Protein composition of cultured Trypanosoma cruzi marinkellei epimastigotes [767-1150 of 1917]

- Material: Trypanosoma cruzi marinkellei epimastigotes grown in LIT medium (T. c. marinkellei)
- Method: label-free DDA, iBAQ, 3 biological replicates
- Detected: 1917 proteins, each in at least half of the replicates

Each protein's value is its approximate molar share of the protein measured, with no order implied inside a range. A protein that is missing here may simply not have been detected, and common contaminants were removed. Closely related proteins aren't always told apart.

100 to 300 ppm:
gene,name
6PGDH,"6-phosphogluconate dehydrogenase, decarboxylating"
KYNU,Kynureninase
MOQ_000643,Uncharacterized protein
MOQ_001053,Glutathione peroxidase
MOQ_001252,Saccharopine dehydrogenase-like C-terminal domain-containing protein
MOQ_002058,RNA-binding protein
MOQ_002450,H/ACA ribonucleoprotein complex subunit
MOQ_002774,Uncharacterized protein
MOQ_002965,PTBP1-like RNA recognition motif 2 domain-containing protein
MOQ_003021,Uncharacterized protein
MOQ_003795,Thymidylate kinase-like domain-containing protein
MOQ_004064,"Elongation factor, putative"
MOQ_004099,Calpain-like cysteine peptidase
MOQ_004129,EF-hand domain-containing family member C2
MOQ_004134,"Isovaleryl-coA dehydrogenase, putative"
MOQ_004301,TPR Domain containing protein
MOQ_004398,Proteasome subunit beta type
MOQ_004531,"Aminopeptidase P, putative,metallo-peptidase, Clan MG, Family M24, putative"
MOQ_004787,Clathrin light chain
MOQ_004837,"Protein transport protein Sec13, putative"
MOQ_004839,Pyruvate kinase
MOQ_004911,"Elongation factor Tu, putative"
MOQ_005267,"Ribonucleoside-diphosphate reductase small chain, putative"
MOQ_005583,"Myosin heavy chain, putative"
MOQ_006060,Nucleosome assembly protein
MOQ_006573,Methyltransferase
MOQ_006941,Uncharacterized protein
MOQ_007163,"2-methoxy-6-polyprenyl-1,4-benzoquinol methylase, mitochondrial"
MOQ_007827,Eukaryotic translation initiation factor 3 subunit I
MOQ_008454,"Stress-inducible protein STI1-like, putative"
MOQ_009241,Isocitrate dehydrogenase
MOQ_009429,T-complex protein 1 subunit gamma
sr1,Serine-arginine rich protein 1
Tc00.1047053503945.10,"Eukaryotic translation initiation factor 1A, putative"
Tc00.1047053503975.50,Uncharacterized protein
Tc00.1047053505985.9,"Calpain cysteine peptidase, putative"
Tc00.1047053506435.410,"Uracil phosphoribosyltransferase, putative"
Tc00.1047053506779.50,"Proteasome beta 3 subunit, putative"
Tc00.1047053506797.120,RRM domain-containing protein
Tc00.1047053506859.180,Uncharacterized protein
Tc00.1047053507609.60,"Myo-inositol-1-phosphate synthase, putative"
Tc00.1047053507951.150,"Guanine deaminase, putative"
Tc00.1047053508083.10,Present in the outer mitochondrial membrane proteome 10
Tc00.1047053508173.180,"Nuclear transport factor 2 protein(NFT2), putative"
Tc00.1047053508777.100,"Cyclin 1, putative"
Tc00.1047053508881.120,Prefoldin subunit 3
Tc00.1047053509717.20,Acetyltransferase component of pyruvate dehydrogenase complex
Tc00.1047053509859.40,"Cytosolic leucyl aminopeptidase, putative"
Tc00.1047053509877.40,Ankyrin/TPR repeat protein
Tc00.1047053509879.40,"Fumarate hydratase, putative"
Tc00.1047053510187.20,"Tyrosine aminotransferase, putative"
Tc00.1047053510421.220,Uncharacterized protein
Tc00.1047053510777.20,"Aspartyl-tRNA synthetase, putative"
Tc00.1047053510945.70,"Aspartate aminotransferase, mitochondrial, putative"
Tc00.1047053511281.40,Diphosphomevalonate decarboxylase
Tc00.1047053511621.40,Uncharacterized protein
TCDM_01051,Transmembrane protein
TCDM_01672,Polyadenylate-binding protein
TCDM_02077,Protein mkt1
TCDM_02223,"2-methoxy-6-polyprenyl-1,4-benzoquinol methylase, mitochondrial"
TCDM_03319,LsmAD domain-containing protein
TCDM_04049,DUF1479 domain protein
TCDM_04186,2-oxoisovalerate dehydrogenase alpha subunit
TCDM_04267,Generic methyltransferase
TCDM_05651,Cytochrome c oxidase assembly factor
TCDM_05654,Plasma membrane ATPase
TCDM_07976,Glutamamyl carboxypeptidase
TCDM_08011,"1,2-Dihydroxy-3-keto-5-methylthiopentene dioxygenase"
TCDM_08056,Transaldolase
TCDM_08178,Lysine--tRNA ligase
TCDM_09280,NAD(P)-dependent steroid dehydrogenase protein
TCDM_09750,Axoneme central apparatus protein
TCDM_10924,Heat shock protein-like protein
TCDM_13837,H/ACA ribonucleoprotein complex subunit 3-like protein
TCDM_14313,Uncharacterized protein
ZFP3,CCCH zinc-finger protein

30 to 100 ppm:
symbol,protein_name
GMPR,GMP reductase
MOQ_000043,tRNA-binding domain-containing protein
MOQ_000121,Hydroxymethylglutaryl-coenzyme A synthase N-terminal domain-containing protein
MOQ_000339,Malic enzyme
MOQ_000340,Malic enzyme
MOQ_000399,Eukaryotic translation initiation factor 3 subunit a
MOQ_000445,"Asparaginyl-tRNA synthetase, putative"
MOQ_000473,"Lanosterol 14-alpha-demethylase, putative"
MOQ_000497,Uncharacterized protein
MOQ_000520,"3-methylcrotonoyl-CoA carboxylase beta subunit, putative"
MOQ_000591,"Haloacid dehalogenase hydrolase, putative"
MOQ_000610,Uncharacterized protein
MOQ_000615,"Electron-transfer-flavoprotein, alpha polypeptide, putative"
MOQ_000639,"Deoxyuridine triphosphatase, putative,dUTP diphosphatase, putative"
MOQ_000831,DUF7623 domain-containing protein
MOQ_000872,V-type proton ATPase subunit
MOQ_001407,CS domain-containing protein
MOQ_001857,Mitochondrial oligo U binding protein TBRGG1
MOQ_001874,Succinate dehydrogenase subunit
MOQ_001881,Importin subunit alpha
MOQ_002050,"Eukaryotic translation initiation factor 3 subunit 7-like protein, putative"
MOQ_002147,"Fatty acyl CoA synthetase 2, putative"
MOQ_002148,"Fatty acyl CoA synthetase 2, putative"
MOQ_002306,RRM domain-containing protein
MOQ_002368,Thiamin pyrophosphokinase thiamin-binding domain-containing protein
MOQ_002672,Protein phosphatase
MOQ_002749,"Chaperonin alpha subunit, putative"
MOQ_002948,"Chaperonin containing t-complex protein, putative"
MOQ_002961,"Phenylalanyl-tRNA synthetase alpha chain, putative"
MOQ_003109,N-acetyltransferase domain-containing protein
MOQ_003177,"Dynamin, putative,vacuolar sortin protein 1, putative"
MOQ_003211,"Serine/threonine protein kinase, putative,protein kinase, putative"
MOQ_003283,"Quinone oxidoreductase, putative"
MOQ_003307,"Fatty acyl CoA synthetase, putative"
MOQ_003363,DUF1935 domain-containing protein
MOQ_003472,Flagellum targeting protein kharon1
MOQ_003508,DUF1479 domain-containing protein
MOQ_003516,"Phosphoribosylpyrophosphate synthetase, putative"
MOQ_003531,"Radial spoke protein 3, putative"
MOQ_003549,"Trypanothione reductase, putative"
MOQ_003800,"2-oxoisovalerate dehydrogenase beta subunit, mitochondrial, putative"
MOQ_004031,"Threonyl-tRNA synthetase, putative"
MOQ_004171,"Eukaryotic translation initiation factor 3 subunit, putative"
MOQ_004185,60S acidic ribosomal protein P0
MOQ_004208,Succinyl-CoA:3-ketoacid-coenzyme A transferase
MOQ_004241,"Thimet oligopeptidase, putative,metallo-peptidase, clan MA(E), family M3, putative"
MOQ_004466,"Ubiquitin-activating enzyme e1, putative"
MOQ_004497,"Galactokinase-like protein, putative"
MOQ_004545,"RNA-binding protein, putative"
MOQ_004560,Methyltransferase type 11 domain-containing protein
MOQ_004780,"ADP,ATP carrier protein 1, mitochondrial, putative,ADP/ATP translocase 1, putative"
MOQ_004843,"Mevalonate-diphosphate decarboxylase, putative"
MOQ_005050,"DNA excision repair protein, putative,SNF2 family helicase-like protein, putative"
MOQ_005114,"Membrane-bound acid phosphatase 2, putative"
MOQ_005168,"2-oxoisovalerate dehydrogenase alpha subunit, putative"
MOQ_005301,"Prohibitin, putative"
MOQ_005333,Proteasome subunit alpha type
MOQ_005405,"Dynamin-like protein, putative"
MOQ_005557,"Paraflagellar rod component, putative"
MOQ_005598,NTF2 domain-containing protein
MOQ_005695,Glucose-6-phosphate isomerase
MOQ_005808,"Nucleosome assembly protein-like protein, putative"
MOQ_005872,Calpain-like cysteine peptidase
MOQ_005910,"60S ribosomal protein L10, putative"
MOQ_005961,Phosphoglycerate kinase
MOQ_006056,Calpain cysteine peptidase
MOQ_006124,"Prolyl oligopeptidase, putative,serine peptidase clan SC, family S9A, putative"
MOQ_006221,"Aminopeptidase, putative,metallo-peptidase, Clan MF, Family M17, putative"
MOQ_006300,Uncharacterized protein
MOQ_006469,Uncharacterized protein
MOQ_006525,"Glucose-regulated protein 78, putative"
MOQ_006543,Ankyrin/TPR repeat protein
MOQ_006563,"Leucyl-tRNA synthetase, putative"
MOQ_007126,Macro domain-containing protein
MOQ_007198,Uncharacterized protein
MOQ_007293,"Aminoacylase, putative,N-acyl-L-amino acid amidohydrolase, putative"
MOQ_007362,"Retrotransposon hot spot (RHS) protein, putative"
MOQ_007509,Uncharacterized protein
MOQ_007757,ER membrane protein complex subunit 2
MOQ_007812,Membrane-bound acid phosphatase 2
MOQ_007971,"60S ribosomal protein L2, putative"
MOQ_008228,"Splicing factor TSR1, putative"
MOQ_008275,Eukaryotic translation initiation factor 3 subunit h
MOQ_008431,"Paraflagellar rod component par4, putative"
MOQ_008450,"N-acetylglucosamine-6-phosphate deacetylase-like protein, putative"
MOQ_008608,"NAD(P)-dependent oxidoreductase, putative"
MOQ_008791,Aminoglycoside phosphotransferase domain-containing protein
MOQ_008816,Uncharacterized protein
MOQ_008893,"Vesicle-associated membrane protein, putative"
MOQ_009347,"Ubiquitin-activating enzyme e1, putative"
MOQ_009375,"Mitochondrial RNA binding protein, putative"
MOQ_009423,"Cytosolic leucyl aminopeptidase, putative,metallo-peptidase, Clan MF, Family M17, putative"
MOQ_009629,"Translation initiation factor IF-2, putative"
MOQ_009649,"ATP-dependent Clp protease subunit, heat shock protein 100 (HSP100), putative"
MOQ_009669,"Trypanothione synthetase, putative"
MOQ_010227,"Paraflagellar rod protein 3, putative"
MOQ_010232,Amidase domain-containing protein
PTB,Polypyrimidine binding protein
Tc00.1047053407477.50,"Cytochrome c oxidase VIII (COX VIII), putative"
Tc00.1047053457251.10,"3-oxo-5-alpha-steroid 4-dehydrogenase, putative"
Tc00.1047053503625.10,"Asparagine synthetase A, putative"
Tc00.1047053503815.10,"Alkyl-dihydroxyacetone phosphate synthase, putative"
Tc00.1047053503855.40,"Calpain-like cysteine peptidase, putative"
Tc00.1047053503899.110,Glutathione peroxidase
Tc00.1047053503939.80,"Prolyl-tRNA synthetase, putative"
Tc00.1047053503943.20,Flagellar attachment zone protein 1 conserved domain-containing protein
Tc00.1047053503975.100,Present in the outer mitochondrial membrane proteome 22
Tc00.1047053503991.20,"Aminopeptidase P1, putative"
Tc00.1047053504153.360,Succinyl-CoA:3-ketoacid-coenzyme A transferase
Tc00.1047053505163.80,"Oligosaccharyl transferase subunit, putative"
Tc00.1047053505983.20,"Nucleosome assembly protein-like protein, putative"
Tc00.1047053506125.20,BAR domain-containing protein
Tc00.1047053506135.9,"Heat shock 70 kDa protein, putative"
Tc00.1047053506147.80,Present in the outer mitochondrial membrane proteome 6
Tc00.1047053506163.50,Saccharopine dehydrogenase NADP binding domain-containing protein
Tc00.1047053506239.30,"Lectin, putative"
Tc00.1047053506247.210,ATP synthase delta (OSCP) subunit
Tc00.1047053506297.300,"Eukaryotic release factor 3, putative"
Tc00.1047053506337.70,"2-oxoglutarate dehydrogenase E1 component, putative"
Tc00.1047053506355.10,"Hexose transporter, putative"
Tc00.1047053506405.10,"Phosphomannomutase-like protein, putative"
Tc00.1047053506457.40,"Hypoxanthine-guanine phosphoribosyltransferase, putative"
Tc00.1047053506507.10,"N-acetylglucosamine-6-phosphate deacetylase-like protein, putative"
Tc00.1047053506559.200,"Thioredoxin, putative"
Tc00.1047053506559.410,Aminotransferase class IV
Tc00.1047053506577.120,"Sterol C-24 reductase, putative"
Tc00.1047053506591.20,"U-box domain protein, putative"
Tc00.1047053506605.150,"60S ribosomal protein, putative"
Tc00.1047053506629.130,Uncharacterized protein
Tc00.1047053506721.30,"Calpain-like cysteine peptidase, putative"
Tc00.1047053506737.70,"Ubiquitin-like protein, putative"
Tc00.1047053506789.120,Methyltransferase domain-containing protein
Tc00.1047053506789.160,Uncharacterized protein
Tc00.1047053506829.110,"Fatty acyl CoA synthetase 2, putative"
Tc00.1047053506833.60,"UV excision repair RAD23-like protein, putative"
Tc00.1047053506851.20,"Choline dehydrogenase, putative"
Tc00.1047053506859.90,"Prefoldin, putative"
Tc00.1047053506931.10,"Haloacid dehalogenase-like hydrolase, putative"
Tc00.1047053506933.20,Ribonucleoside-diphosphate reductase
Tc00.1047053506989.160,"Peroxisomal targeting signal type 2 receptor, putative"
Tc00.1047053507001.110,"Galactokinase-like protein, putative"
Tc00.1047053507019.40,"Histidyl-tRNA synthetase, putative"
Tc00.1047053507059.60,"Orotidine-5-phosphate decarboxylase/orotate phosphoribosyltransferase, putative"
Tc00.1047053507165.30,EF-hand domain-containing protein
Tc00.1047053507209.10,"Small nuclear ribonucleoprotein protein, putative"
Tc00.1047053507625.70,C3H1-type domain-containing protein
Tc00.1047053507663.30,Coiled-coil domain-containing protein
Tc00.1047053507711.200,Uncharacterized protein
Tc00.1047053507723.130,"Eukaryotic translation initiation factor 3 subunit 8, putative"
Tc00.1047053507867.100,Mid2 domain-containing protein
Tc00.1047053507891.38,"Flagellar calcium-binding protein, putative"
Tc00.1047053507927.20,"Mitochondrial oligo_U binding protein TBRGG1, putative"
Tc00.1047053507967.30,CSN8/PSMD8/EIF3K domain-containing protein
Tc00.1047053508153.164,Template-activating factor I
Tc00.1047053508153.460,SAM domain-containing protein
Tc00.1047053508153.60,Aminopeptidase
Tc00.1047053508153.994,"Cytochrome c oxidase copper chaperone, putative"
Tc00.1047053508177.70,Uncharacterized protein
Tc00.1047053508209.150,ER membrane protein complex subunit 7 beta-sandwich domain-containing protein
Tc00.1047053508257.150,"Small nuclear ribonucleoprotein SmD3, putative"
Tc00.1047053508269.40,Trichohyalin-plectin-homology domain-containing protein
Tc00.1047053508277.160,"Glutaminyl-tRNA synthetase, putative"
Tc00.1047053508299.20,Mitochondrial carrier protein
Tc00.1047053508303.65,"Thioredoxin-like protein, putative"
Tc00.1047053508355.150,"Proteasome regulatory non-ATPase subunit 3, putative"
Tc00.1047053508397.79,Uncharacterized protein
Tc00.1047053508479.350,Uncharacterized protein
Tc00.1047053508501.250,Thymidylate kinase-like domain-containing protein
Tc00.1047053508533.10,DUF7623 domain-containing protein
Tc00.1047053508547.180,MPN domain-containing protein
Tc00.1047053508625.130,"Stress-inducible protein STI1-like, putative"
Tc00.1047053508647.110,Archaic Translocase of outer membrane 14 kDa subunit
Tc00.1047053508719.70,Flagellum targeting protein kharon1
Tc00.1047053508799.190,RNA-binding protein
Tc00.1047053508813.80,EF-hand domain-containing protein
Tc00.1047053508857.50,Nuclear migration protein nudC
Tc00.1047053508955.20,BAR domain-containing protein
Tc00.1047053508959.4,"Cytochrome c, putative"
Tc00.1047053508981.30,Glutaredoxin domain-containing protein
Tc00.1047053508989.110,Uncharacterized protein
Tc00.1047053509005.60,Uncharacterized protein
Tc00.1047053509013.10,"Calpain-like cysteine peptidase, putative"
Tc00.1047053509051.40,"Adenosine kinase, putative"
Tc00.1047053509105.130,"ATP-binding cassette protein, putative"
Tc00.1047053509139.10,Glycerate kinase
Tc00.1047053509205.120,Tyrosine-protein phosphatase domain-containing protein
Tc00.1047053509207.50,tRNA-binding domain-containing protein
Tc00.1047053509247.30,CCR4-NOT transcription complex subunit 1
Tc00.1047053509399.20,"Metacaspase, putative"
Tc00.1047053509429.100,PITH domain-containing protein
Tc00.1047053509567.40,"Nuclear transport factor 2, putative"
Tc00.1047053509577.9,Uncharacterized protein
Tc00.1047053509631.140,Flagellar attachment zone protein 1
Tc00.1047053509793.30,"Kinetoplast DNA-associated protein, putative"
Tc00.1047053509793.50,Uncharacterized protein
Tc00.1047053509797.40,"Isoleucyl-tRNA synthetase, putative"
Tc00.1047053509935.20,CSD domain-containing protein
Tc00.1047053509937.39,Mitochondrial import inner membrane translocase subunit TIM50
Tc00.1047053510053.60,"Cytidine deaminase-like protein, putative"
Tc00.1047053510105.230,Glyceraldehyde-3-phosphate dehydrogenase
Tc00.1047053510187.140,Uncharacterized protein
Tc00.1047053510187.160,"Developmentally regulated GTP-binding protein, putative"
Tc00.1047053510311.70,"26S protease regulatory subunit, putative"
Tc00.1047053510347.29,Uncharacterized protein
Tc00.1047053510421.210,JAB1/MPN/MOV34 metalloenzyme domain-containing protein
Tc00.1047053510429.50,"p21 antigen protein, putative"
Tc00.1047053510683.20,Uncharacterized protein
Tc00.1047053510733.50,Uncharacterized protein
Tc00.1047053510735.70,Uncharacterized protein
Tc00.1047053510741.180,"ATP-dependent RNA helicase, putative"
Tc00.1047053510855.10,"Peptide methionine sulfoxide reductase, putative"
Tc00.1047053510861.30,Radial spoke protein RSP9
Tc00.1047053510877.60,RuvB-like helicase
Tc00.1047053510943.33,"Fatty acyl CoA synthetase, putative"
Tc00.1047053510947.30,Uncharacterized protein
Tc00.1047053511021.10,Serine/threonine-protein phosphatase
Tc00.1047053511025.110,Dihydrolipoyl dehydrogenase
Tc00.1047053511051.70,Aminopeptidase
Tc00.1047053511229.110,"Glycyl-tRNA synthetase, putative"
Tc00.1047053511285.90,"Proteasome regulatory non-ATPase subunit 8, putative"
Tc00.1047053511289.59,HTH cro/C1-type domain-containing protein
Tc00.1047053511303.150,Phosphoribulokinase/uridine kinase domain-containing protein
Tc00.1047053511303.34,Macro domain-containing protein
Tc00.1047053511391.120,"Glutamamyl carboxypeptidase, putative"
Tc00.1047053511511.170,"ADP-ribosylation factor-like protein, putative"
Tc00.1047053511529.160,"3-hydroxyisobutyryl-CoA hydrolase, mitochondrial"
Tc00.1047053511589.10,"ATP synthase, putative"
Tc00.1047053511625.50,Obg-like ATPase 1
Tc00.1047053511627.60,"Vesicle-associated membrane protein (VAMP), putative"
Tc00.1047053511729.60,MORN repeat-containing protein 1
Tc00.1047053511751.22,Ubiquitin-like domain-containing protein
Tc00.1047053511815.40,RESC1/2 CYTH-like domain-containing protein
Tc00.1047053511827.100,"Cysteine peptidase C (CPC), putative"
Tc00.1047053511865.60,Fe2OG dioxygenase domain-containing protein
Tc00.1047053511903.190,STOP axonemal protein
tccb,Cathepsin B-like protease
TCDM_00059,Prostaglandin F2alpha synthase
TCDM_00376,Quinone oxidoreductase
TCDM_00427,Glycylpeptide N-tetradecanoyltransferase
TCDM_00495,Uncharacterized protein
TCDM_00673,Uncharacterized protein
TCDM_00707,Lanosterol 14-alpha-demethylase
TCDM_01016,CTP synthase
TCDM_01035,ARM-like helical domain-containing protein
TCDM_01096,Pumilio protein
TCDM_01202,RNA-editing substrate-binding complex 6 protein domain-containing protein
TCDM_01515,"dTDP-glucose 4,6-dehydratase"
TCDM_01832,Deoxyuridine triphosphatase
TCDM_01924,Peripherally associated
TCDM_01989,Mucin-associated surface protein (MASP)
TCDM_02049,Electron transfer flavoprotein
TCDM_02323,NTF2 domain-containing protein
TCDM_02348,V-type proton ATPase subunit C
TCDM_02494,Serine-palmitoyl-CoA transferase
TCDM_02894,Uncharacterized protein
TCDM_02937,Selenophosphate synthetase
TCDM_03086,ABC transporter
TCDM_03093,Calmodulin
TCDM_03142,Nucleolar protein
TCDM_03690,Enoyl-CoA hydratase/isomerase family protein
TCDM_03754,Heat shock protein
TCDM_03841,Coatomer subunit delta
TCDM_04007,Protein phosphatase
TCDM_04086,Proteasome regulatory non-ATPase subunit 11
TCDM_04262,Succinate dehydrogenase flavoprotein subunit
TCDM_04357,Translation initiation factor
TCDM_04570,Serine/threonine-protein phosphatase
TCDM_04684,Dihydrolipoamide acetyltransferase
TCDM_04715,G-actin binding protein
TCDM_04728,Thioredoxin
TCDM_05039,Glucose-6-phosphate isomerase
TCDM_05464,Trypanothione synthetase
TCDM_05606,Leucyl-tRNA synthetase
TCDM_05627,Ribonuclease L inhibitor
TCDM_05794,Proteasome regulatory non-ATPase subunit 7
TCDM_06028,Uncharacterized protein
TCDM_06206,Fatty acyl CoA synthetase 2
TCDM_06442,Heat shock protein HslVU
TCDM_06784,Tc52 protein
TCDM_07183,RESC1/2 CYTH-like domain-containing protein
TCDM_07495,Uncharacterized protein
TCDM_07647,2-oxoglutarate dehydrogenase subunit
TCDM_07694,Uncharacterized protein
TCDM_08009,Isovaleryl-coA dehydrogenase
TCDM_08138,Soluble N-ethylmaleimide sensitive factor (NSF) attachment protein
TCDM_08320,ParcG domain containing protein
TCDM_08767,Uncharacterized protein
TCDM_08914,Alanine racemase
TCDM_09013,Carboxypeptidase
TCDM_09327,Mitogen-activated protein kinase
TCDM_09411,Nucleosome assembly protein
TCDM_09601,Radial spoke protein 3
TCDM_10116,CS domain-containing protein
TCDM_10422,Calreticulin
TCDM_10814,Acetylornithine deacetylase
TCDM_11999,Trifunctional enzyme alpha subunit
TCDM_13769,Ubiquitin-conjugating enzyme e2
TCDM_13787,Peptidyl-prolyl cis-trans isomerase
TCDM_13795,Heat shock factor binding protein 1
TCDM_13932,MIT domain-containing protein
TCDM_13966,Ribosomal protein S19
TCDM_14000,RRM domain-containing protein
TCDM_14062,CS domain-containing protein
TCDM_14105,Translocon-associated protein subunit beta
TCDM_14289,Lactoylglutathione lyase-like protein
TCDM_14407,Dynein light chain
TCDM_14510,Short-chain dehydrogenase
TCDM_14523,Protein disulfide isomerase